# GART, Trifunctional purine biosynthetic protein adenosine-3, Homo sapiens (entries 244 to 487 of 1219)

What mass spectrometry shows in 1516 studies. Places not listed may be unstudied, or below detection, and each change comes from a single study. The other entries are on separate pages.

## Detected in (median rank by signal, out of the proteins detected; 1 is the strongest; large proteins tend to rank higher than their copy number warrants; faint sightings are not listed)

  Ishikawa cells | #370 of 5400 (2 studies, 130 to 600)
  DU145 cells | #390 of 6200 (2 studies, 320 to 470)
  H441 cells | #440 of 7600 (3 studies, 260 to 520)
  anterior lens capsule | #370 of 5500 (1 study)
  MRC-5 cells (Homo sapiens with Simian adenovirus Y25 with Severe acute respiratory syndrome coronavirus 2) | #390 of 5900 (1 study)
  TT cells | #460 of 8100 (1 study)
  PNT1A cells | #380 of 5300 (1 study)
  metastatic tumor | #240 of 2100 (1 study)
  HFFF-TERT fibroblasts (Homo sapiens with human cytomegalovirus) | #390 of 5800 (1 study)
  hESC-derived organoids | #440 of 7200 (1 study)
  NT2 cells | #410 of 6100 (2 studies, 340 to 480)
  LOUCY cells | #320 of 3600 (1 study)
  pancreatic stellate cells | #280 of 2800 (2 studies, 170 to 380)
  low-grade serous ovarian carcinoma cell lines | #390 of 5500 (1 study)
  HEL cells | #400 of 5500 (1 study)
  BxPC-3 cells | #310 of 3300 (3 studies, 270 to 310)
  NB1 cells | #490 of 8300 (2 studies, 360 to 620)
  NCI-H292 cells | #240 of 2000 (1 study)
  143B cells | #370 of 4500 (1 study)
  HSB-2 cells | #310 of 3300 (1 study)
  HCC38 cells | #170 of 960 (1 study)
  22Rv1 cells | #390 of 5100 (9 studies, middle half 260 to 500)
  NCI-H2030 cells | #410 of 5600 (2 studies, 340 to 470)
  mammary xenograft tumor (Homo sapiens with Mus musculus) | #490 of 8100 (1 study)
  HT-29 cells | #460 of 7100 (6 studies, 330 to 1300)
  ACH-3P cells | #280 of 2600 (1 study)
  colorectal cancer organoids | #370 of 4600 (4 studies, 330 to 690)
  HFFF-TERT fibroblasts | #460 of 6900 (2 studies, 390 to 520)
  BLM cells | #480 of 7700 (1 study)
  ChiPS4 cells | #340 of 3900 (1 study)
  NCI-H23 cells | #410 of 5400 (2 studies, 160 to 650)
  786-O cells | #220 of 1600 (3 studies, 190 to 330)
  SUIT-2 cells | #270 of 2300 (2 studies, 210 to 320)
  LNCaP cells | #390 of 5000 (8 studies, middle half 360 to 560)
  neural progenitor cells | #350 of 4000 (6 studies, 120 to 1100)
  NCM460 cells | #210 of 1300 (1 study)
  HFFF-TERT fibroblasts (Homo sapiens with Vaccinia virus) | #470 of 6900 (2 studies, 390 to 540)
  A549 cells (Homo sapiens with Severe acute respiratory syndrome coronavirus 2) | #360 of 4100 (4 studies, 250 to 870)
  OVCAR-3 cells | #490 of 7300 (3 studies, 250 to 620)
  HFE cells | #230 of 1700 (1 study)
  H1688 cells | #270 of 2200 (1 study)
  SK-MEL-28 cells | #480 of 7000 (2 studies, 340 to 620)
  RPE1 cells | #320 of 3000 (5 studies, 220 to 350)
  A549 cells (Homo sapiens with Human adenovirus C serotype 5) | #430 of 5600 (1 study)
  SK-MEL-239 cells | #400 of 4700 (1 study)
  OECM-1 cells | #470 of 6700 (1 study)
  iPSC-derived cardiac cells | #480 of 6800 (1 study)
  SK-HEP-1 cells | #350 of 3600 (1 study)
  PeTa cells | #350 of 3700 (1 study)
  Capan-2 cells | #290 of 2400 (3 studies, 270 to 480)
  limbal epithelial stem cells | #380 of 4100 (1 study)
  Merkel cell carcinoma xenograft tumor (Homo sapiens with Mus musculus) | #610 of 11000 (1 study)
  DLD-1 cells | #360 of 3800 (9 studies, middle half 200 to 430)
  LN-229 cells | #260 of 2000 (2 studies, 220 to 300)
  HK-2 cells (Homo sapiens with Severe acute respiratory syndrome coronavirus 2) | #390 of 4300 (1 study)
  KM12SM cells | #480 of 6700 (1 study)
  HPAF-II cells | #310 of 2700 (3 studies, 240 to 410)
  RD cells | #520 of 7700 (2 studies, 460 to 580)
  U251 cells | #440 of 5400 (3 studies, 300 to 540)
  iPSC-derived astrocytes (Homo sapiens with JC polyomavirus) | #520 of 7600 (1 study)
  iPSC-derived retinal pigment epithelium | #520 of 7600 (1 study)
  NLF cells | #360 of 3600 (1 study)
  endometrium | #380 of 4000 (1 study)
  LUHMES cells | #410 of 4700 (2 studies, 300 to 520)
  ACHN cells | #350 of 3400 (1 study)
  BT-474 cells | #460 of 5800 (4 studies, 260 to 660)
  OE19 cells | #340 of 3200 (1 study)
  CFPAC-1 cells | #280 of 2200 (2 studies, 250 to 320)
  MRC-5 cells | #420 of 4700 (2 studies, 410 to 420)
  VCaP cells | #480 of 6300 (2 studies, 210 to 760)
  HLE-B3 cells | #420 of 4600 (1 study)
  MV4-11 cells | #490 of 6300 (6 studies, 220 to 580)
  BE(2)-C cells | #460 of 5400 (2 studies, 390 to 530)
  NBL-S cells | #390 of 3900 (1 study)
  A549 cells | #490 of 6200 (31 studies, middle half 340 to 680)
  A431 cells | #490 of 6200 (4 studies, 410 to 820)
  SiHa cells | #240 of 1400 (1 study)
  HFFF2 cells | #510 of 6700 (1 study)
  intestinal epithelial cell monolayers | #460 of 5500 (1 study)
  MEG-01 cells | #540 of 7300 (2 studies, 310 to 760)
  MelJuSo cells | #450 of 5000 (2 studies, 350 to 540)
  HD-MB03 cells | #410 of 4300 (2 studies, 410 to 420)
  SU-DIPGXIII cells | #320 of 2600 (1 study)
  SW1710 cells | #320 of 2500 (1 study)
  pluripotent stem cells | #470 of 5600 (1 study)
  glioblastoma stem cells | #370 of 3400 (1 study)
  chronic lymphocytic leukemia cells | #390 of 3800 (3 studies, 390 to 860)
  SCC61 cells | #370 of 3300 (1 study)
  EA.hy926 cells | #570 of 7900 (2 studies, 430 to 700)
  SU.86.86 cells | #570 of 7900 (1 study)
  differentiated neurons | #360 of 3200 (1 study)
  NCI-H660 cells | #620 of 9500 (1 study)
  neural stem cell spheroids | #330 of 2600 (1 study)
  Huh7 cells (Homo sapiens with MERS coronavirus) | #530 of 6900 (1 study)
  UMRC-2 cells | #320 of 2400 (1 study)
  RPTEC/TERT1 cells | #370 of 3300 (2 studies, 350 to 400)
  prostate cancer cells | #540 of 7100 (3 studies, 440 to 880)
  ECRF24 cells | #380 of 3300 (1 study)
  enteroids | #520 of 6300 (1 study)
  medulloblastoma | #570 of 7700 (2 studies, 410 to 730)
  A1847 cells | #430 of 4400 (1 study)
  T-ALL cells | #450 of 4800 (2 studies, 300 to 610)
  SQ20B cells | #370 of 3200 (1 study)
  KM12C cells | #540 of 6800 (1 study)
  SK-N-SH cells (Homo sapiens with Japanese encephalitis virus) | #370 of 3200 (1 study)
  H1299 cells | #560 of 7300 (3 studies, 480 to 640)
  MDA-MB-231 cells | #430 of 4200 (39 studies, middle half 280 to 510)
  HSC-6 cells | #380 of 3200 (1 study)
  SKOV3-IP1 cells | #530 of 6300 (1 study)
  LNCaP AI cells | #550 of 6700 (1 study)
  NCI-H1975 cells | #500 of 5500 (2 studies, 310 to 680)
  HepG2 cells | #510 of 5800 (21 studies, middle half 390 to 760)
  Huh7 xenograft tumor (Homo sapiens with Mus musculus) | #450 of 4400 (1 study)
  tumor | #540 of 6200 (1 study)
  C-33 A cells | #250 of 1400 (1 study)
  Huh1 cells | #520 of 5900 (2 studies, 210 to 840)
  SK-N-BE(2) cells | #550 of 6600 (2 studies, 480 to 620)
  SK-N-SH cells (Homo sapiens with West Nile virus) | #390 of 3200 (1 study)
  Caki-2 cells | #310 of 2100 (2 studies, 300 to 320)
  iPSC-derived myoblasts | #520 of 5700 (1 study)
  bone marrow leukemic blasts | #320 of 2200 (1 study)
  activated CD4+ T cells | #400 of 3400 (1 study)
  ES-2 cells | #480 of 4800 (1 study)
  SK-N-SH cells | #400 of 3300 (1 study)
  HPAC cells | #340 of 2400 (3 studies, 240 to 380)
  TIG-3 cells | #570 of 6700 (1 study)
  NCI-H1650 cells | #400 of 3300 (1 study)
  induced neurons | #540 of 5900 (5 studies, 520 to 760)
  THP-1 cells | #470 of 4400 (20 studies, middle half 330 to 670)
  neural stem cells | #640 of 8400 (2 studies, 500 to 780)
  RPMI-8226 cells | #490 of 4900 (3 studies, 130 to 500)
  AsPC-1 cells | #450 of 4000 (3 studies, 190 to 450)
  pancreatic duct-like organoids | #510 of 5200 (2 studies, 420 to 600)
  MKN45 cells | #350 of 2400 (1 study)
  ovarian tumor | #610 of 7300 (3 studies, 520 to 700)
  lentoid bodies | #670 of 8700 (1 study)
  T24 cells | #480 of 4400 (4 studies, 160 to 1300)
  ventricular zone | #370 of 2600 (1 study)
  LGG275 astrocytoma cells | #530 of 5300 (1 study)
  internal thoracic artery endothelial cells | #400 of 3000 (1 study)
  iPSC-derived cardiomyocyte differentiation culture | #480 of 4400 (1 study)
  pleura | #550 of 5500 (1 study)
  neuroblastoma cells | #380 of 2700 (2 studies, 290 to 480)
  OSU-CLL cells | #210 of 840 (1 study)
  brain microvascular endothelial cells | #520 of 4900 (5 studies, 440 to 1200)
  LPS141 cells | #600 of 6600 (1 study)
  MFM223 and MDA-MB-231 cells | #620 of 6900 (1 study)
  fibroblasts (Homo sapiens with Murine respirovirus) | #640 of 7300 (1 study)
  VM-Cub-1 cells | #360 of 2400 (1 study)
  Huh7 cells (Homo sapiens with SARS coronavirus) | #600 of 6500 (1 study)
  cancer-associated fibroblasts | #610 of 6700 (2 studies, 420 to 810)
  iPSC-derived podocytes | #440 of 3400 (1 study)
  pelvis bone marrow | #560 of 5500 (1 study)
  CaOV3 cells | #540 of 5000 (1 study)
  A375R cells | #570 of 5600 (1 study)
  SW48 cells | #440 of 3400 (1 study)
  Hs 578T cells | #580 of 5600 (2 studies, 450 to 700)
  OVCAR-8 cells | #600 of 6000 (3 studies, 200 to 660)
  cortical organoids | #540 of 4800 (5 studies, 340 to 630)
  PC-3 and PC-3M cells | #400 of 2600 (1 study)
  brainstem organoids | #420 of 3000 (1 study)
  SK-N-BE(2) cells (Homo sapiens with Human alphaherpesvirus 3) | #580 of 5600 (1 study)
  patient-derived tumoroids | #630 of 6600 (1 study)
  CD34+ bone marrow cells | #500 of 4100 (1 study)
  MNT-1 cells | #590 of 5800 (2 studies, 480 to 700)
  THP-1 macrophages | #540 of 4800 (9 studies, middle half 470 to 640)
  AC16 cells | #630 of 6500 (2 studies, 560 to 700)
  MUTZ-3 cells | #510 of 4200 (1 study)
  A549 cells (Homo sapiens with Influenza A virus) | #660 of 7100 (4 studies, 340 to 1200)
  iPSC-derived cardioids | #530 of 4600 (1 study)
  iPSC-derived neurons | #650 of 6800 (6 studies, 250 to 1100)
  H292 cells | #320 of 1700 (1 study)
  HFFF-TERT fibroblasts (Homo sapiens with Human betaherpesvirus 5) | #660 of 7000 (2 studies, 340 to 990)
  bone marrow stromal stem cells | #480 of 3700 (1 study)
  menstrual blood-derived mesenchymal stem cells | #290 of 1300 (1 study)
  CD4+ T cells | #580 of 5200 (4 studies, 240 to 1300)
  CuFi-5 cells | #490 of 3700 (1 study)
  HaCaT cells | #460 of 3200 (8 studies, middle half 390 to 670)
  SUP-T1 cells | #420 of 2700 (2 studies, 240 to 600)
  dental pulp stem cells | #540 of 4400 (1 study)
  cerebral organoids | #600 of 5400 (9 studies, middle half 320 to 900)
  organotypic epidermis | #670 of 6700 (1 study)
  EGI-1 cells | #630 of 5800 (1 study)
  retinal pigment epithelium | #700 of 7100 (1 study)
  HepAD38 cells | #550 of 4400 (1 study)
  Hs68 cells | #280 of 1200 (1 study)
  BT-20 cells | #640 of 6000 (2 studies, 570 to 720)
  Tig120 fibroblasts | #490 of 3500 (1 study)
  Caki-1 cells | #390 of 2200 (3 studies, 140 to 550)
  Huh7 cells | #690 of 6900 (13 studies, middle half 510 to 990)
  keratinocytes | #530 of 4100 (6 studies, 160 to 680)
  peripheral blood leukemia cells | #630 of 5600 (3 studies, 610 to 910)
  medulloblastoma tumor | #760 of 8300 (1 study)
  aortic endothelial cells | #660 of 6100 (2 studies, 480 to 840)
  MDA-MB-415 cells | #540 of 4000 (1 study)
  myospheres | #420 of 2500 (1 study)
  MCF7 cells | #550 of 4100 (38 studies, middle half 420 to 740)
  IGROV1 cells | #620 of 5200 (1 study)
  KURAMOCHI cells | #610 of 5100 (1 study)
  cortical plate | #440 of 2600 (1 study)
  JHOC-5 cells | #710 of 6900 (2 studies, 640 to 790)
  CD8+ CAR-T cells | #690 of 6400 (1 study)
  liver sinusoidal endothelial cells | #720 of 6800 (1 study)
  H460 cells | #600 of 4800 (2 studies, 190 to 1000)
  LX-2 cells | #750 of 7300 (2 studies, 410 to 1100)
  HFE145 cells | #430 of 2400 (1 study)
  AMO-1 cells | #550 of 3900 (2 studies, 380 to 720)
  melanoma | #760 of 7300 (3 studies, 230 to 1500)
  induced regulatory T cells | #520 of 3500 (1 study)
  K029A cells | #720 of 6600 (1 study)
  Hs 766T cells | #440 of 2400 (2 studies, 360 to 510)
  Calu-3 cells (Homo sapiens with Severe acute respiratory syndrome coronavirus 2) | #770 of 7400 (4 studies, 400 to 1100)
  dermal lymphatic endothelial cells | #620 of 4600 (1 study)
  astrocytes | #570 of 4000 (3 studies, 310 to 1000)
  skull bone marrow | #600 of 4300 (1 study)
  SNU-475 cells | #290 of 1000 (1 study)
  fibroblasts | #690 of 5700 (6 studies, 580 to 1000)
  umbilical vein endothelial cells | #600 of 4100 (6 studies, 240 to 1100)
  brain endothelial cells | #860 of 8500 (1 study)
  MCF10A cells | #550 of 3400 (11 studies, middle half 240 to 660)
  HUVEC | #730 of 6000 (7 studies, 340 to 1100)
  adipocytes | #570 of 3700 (2 studies, 220 to 930)
  iPSC-derived midbrain progenitor cells | #770 of 6700 (1 study)
  PL45 cells | #470 of 2500 (1 study)
  CD4+CCR6+ T cells | #670 of 5000 (1 study)
  frontal lobe | #520 of 3000 (1 study)
  bone marrow plasma cells | #670 of 4900 (2 studies, 290 to 1000)
  peripheral blood leukocytes | #610 of 4100 (1 study)
  SK-BR-3 cells | #720 of 5600 (3 studies, 140 to 1400)
  cartilage chondrocytes | #540 of 3100 (1 study)
  U-87 MG cells | #700 of 5200 (4 studies, 460 to 1000)
  cholangiocytes | #840 of 7500 (1 study)
  DKFZ-BT66 cells | #740 of 5700 (1 study)
  HEK293A cells | #640 of 4400 (1 study)
  RCC4 cells | #780 of 6300 (1 study)
  skin fibroblasts | #630 of 4100 (9 studies, middle half 490 to 1200)
  synovial fibroblasts | #760 of 6000 (1 study)
  BEAS-2B cells | #500 of 2500 (3 studies, 430 to 790)
  glioma stem cells | #830 of 7000 (3 studies, 690 to 840)
  pelvis | #740 of 5400 (1 study)
  mature monocyte-derived dendritic cells | #620 of 3800 (1 study)
  BT12 cells | #480 of 2400 (1 study)
  synovial membrane | #840 of 7000 (1 study)
  iPSC-derived cortical neurons | #750 of 5500 (2 studies, 700 to 800)